Hsd17b12 – Very-long-chain 3-oxoacyl-CoA reductase, Rattus norvegicus [Q6P7R8]

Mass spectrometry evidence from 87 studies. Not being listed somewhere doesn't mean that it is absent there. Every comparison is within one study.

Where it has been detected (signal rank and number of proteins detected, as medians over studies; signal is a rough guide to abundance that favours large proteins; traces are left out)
  R28 cells	rank 520 of 4200 (1 study)
  INS-1E cells	rank 850 of 10000 (1 study)
  oligodendrocyte precursor cells	rank 500 of 3400 (1 study)
  Sertoli cells	rank 640 of 4400 (1 study)
  cultured neuronal cells	rank 800 of 6300 (1 study)
  heart primordium	rank 920 of 7200 (1 study)
  primitive heart tube	rank 930 of 7100 (1 study)
  cerebellar white matter	rank 790 of 4900 (1 study)
  spinal cord	rank 890 of 5500 (4 studies, 480 to 4500)
  cerebellum molecular layer	rank 860 of 5100 (1 study)
  primary hepatocytes	rank 640 of 2200 (1 study)
  bone marrow mesenchymal stromal cells	rank 1200 of 7300 (1 study)
  NR8383 cells	rank 860 of 3700 (2 studies, 640 to 1100)
  cerebral cortex	rank 890 of 3900 (1 study)
  prostate	rank 960 of 3900 (1 study)
  PC12 cells	rank 1000 of 3600 (1 study)
  neurointermediate lobe of pituitary	rank 1500 of 7400 (2 studies, 1400 to 1500)
  nucleus accumbens	rank 1300 of 5900 (2 studies, 960 to 1700)
  cardiomyocyte-neuron co-culture	rank 850 of 2500 (1 study)
  trigeminal ganglion	rank 1200 of 4800 (1 study)
  C6 cells	rank 560 of 1100 (2 studies, 520 to 600)
  liver	rank 990 of 3300 (13 studies, middle half 700 to 1100)
  glomerulus	rank 1400 of 6200 (1 study)
  INS-1 832/13 cells	rank 1000 of 3200 (1 study)
  astrocytes	rank 1100 of 3700 (1 study)
  biotube graft	rank 770 of 1600 (1 study)
  testis	rank 1100 of 3000 (4 studies, 900 to 2300)
  frontal cortex	rank 1500 of 5800 (2 studies, 1200 to 1700)
  brain	rank 1100 of 3300 (8 studies, middle half 920 to 1300)
  NR8383 macrophages	rank 730 of 1300 (1 study)
  medial prefrontal cortex	rank 1400 of 4500 (1 study)
  cortical neurons	rank 1200 of 3300 (2 studies, 860 to 1500)
  blood	rank 790 of 1400 (1 study)
  lung	rank 1500 of 5100 (3 studies, 1100 to 2300)
  RCS cells	rank 1300 of 3400 (1 study)
  atrial cardiomyocytes	rank 1500 of 4400 (1 study)
  ovary	rank 1200 of 2400 (1 study)
  spermatids	rank 1600 of 4200 (1 study)
  medial amygdala	rank 1600 of 4500 (1 study)
  hippocampus	rank 1700 of 4600 (8 studies, middle half 1300 to 2100)
  spermatocytes	rank 1600 of 4300 (1 study)
  INS-1 cells	rank 1800 of 5000 (1 study)
  cardiac fibroblasts	rank 1300 of 2800 (1 study)
  cochlea	rank 1100 of 2000 (1 study)
  kidney tubules	rank 2000 of 5900 (1 study)
  neocortex	rank 1500 of 3300 (1 study)
  kidney	rank 2000 of 5100 (5 studies, 1200 to 2500)
  lateral septum	rank 1900 of 3800 (1 study)
  thymus	rank 2000 of 3800 (1 study)
  heart left ventricle	rank 1900 of 3300 (1 study)
  cardiomyocytes	rank 2100 of 4000 (3 studies, 1400 to 2600)
  spleen	rank 1700 of 2600 (1 study)
  heart	rank 2800 of 5500 (4 studies, 2100 to 3100)
  right atrium	rank 2800 of 5700 (1 study)
  skeletal muscle	rank 2300 of 3400 (1 study)
  left atrium	rank 3300 of 5600 (1 study)
  right ventricle	rank 3300 of 5300 (1 study)
  left ventricle	rank 3600 of 5400 (1 study)

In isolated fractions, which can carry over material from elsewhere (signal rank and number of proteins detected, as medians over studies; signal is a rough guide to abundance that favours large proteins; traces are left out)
  liver, microsomes	rank 180 of 5400 (1 study)
  INS-1E cells, membranes	rank 330 of 9300 (1 study)
  cultured neurons, membranes	rank 340 of 2300 (1 study)
  brain, synaptic vesicles	rank 540 of 3200 (1 study)
  frontal cortex, synaptosomes	rank 1000 of 6700 (1 study)
  hippocampus, synaptoneurosomes	rank 1000 of 3800 (1 study)
  L6 myoblasts, membranes	rank 1300 of 6200 (1 study)
  INS-1E cells, nucleus	rank 2000 of 9300 (1 study)

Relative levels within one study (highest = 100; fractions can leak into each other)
  brain 100, liver 78, testis 60, lung 38, down to spleen 15
  fractions of INS-1E cells: membranes 100, whole 37, nucleus 14, cytoplasm 1

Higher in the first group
  angiotumoroid (tumor cells plus microvascular fragments) vs microvascular fragment spheroid — angiotumoroids of primary rat breast tumor cells co-cultured with adipose-derived microvascular fragments in low-attachment culture vs spheroids of rat adipose-derived microvascular fragments grown in low-attachment culture — 1.8-fold (n=4)
  bile acid diet (1% w/w, 10 days) vs control diet — colonic epithelial cells isolated from male Wistar Munich rats — 1.6-fold (n=5)
  Tbx18 transduction vs GFP transduction — neonatal rat ventricular myocytes in culture — 1.5-fold (n=5)
  cryoapplication spinal cord injury site vs intact (15 h) — spinal cord of adult Sprague-Dawley rats — 1.9-fold (n=2)

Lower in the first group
  3 days of differentiation vs undifferentiated myoblasts — membrane-enriched fraction of rat L6 myoblast cell line differentiated into myotubes — 2-fold (n=3)
  7-day myotubes vs undifferentiated myoblasts — membrane-enriched fraction of rat L6 myoblast cell line differentiated into myotubes — 2.7-fold (n=3)

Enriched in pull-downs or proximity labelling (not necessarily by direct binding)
  catalytically inactive Tent5a M1 pull-down vs uninduced control pull-down — anti-HA pull-downs from rat INS-1E cells — quantified only in Tent5a M1 (n=4)

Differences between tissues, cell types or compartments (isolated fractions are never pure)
  synaptic vesicle fraction vs synaptosome fraction — Rattus norvegicus brain — 1.6-fold higher (n=3)
  cytoplasm vs total lysate — Rattus norvegicus INS-1E cells — 43-fold lower (n=3)
  membrane fraction vs total lysate — Rattus norvegicus INS-1E cells — 2.2-fold higher (n=3)
  nucleus vs total lysate — Rattus norvegicus INS-1E cells — 2.6-fold lower (n=3)
  kidney vs liver — Rattus norvegicus — 1.6-fold lower (n=3)
  testis vs liver, both fresh frozen — Rattus norvegicus — 1.7-fold lower (n=4)